Cer 18:1;O2/18:0;O

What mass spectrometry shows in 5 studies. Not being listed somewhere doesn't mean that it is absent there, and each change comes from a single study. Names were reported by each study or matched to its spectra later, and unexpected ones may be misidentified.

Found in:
- ear skin (Mus musculus): 2 studies
- blood plasma (Homo sapiens): 1 study
- cerebrospinal fluid (Homo sapiens): 1 study
- feces (Homo sapiens): 1 study
- feces (Mus musculus): 1 study

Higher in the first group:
- Spade vs wild type at 8 weeks [ear skin of mice at 8 weeks of age]: 3.1-fold (n=4)
- Spade vs wild type at 10 weeks [ear skin of mice at 10 weeks of age]: 2.7-fold (n=3)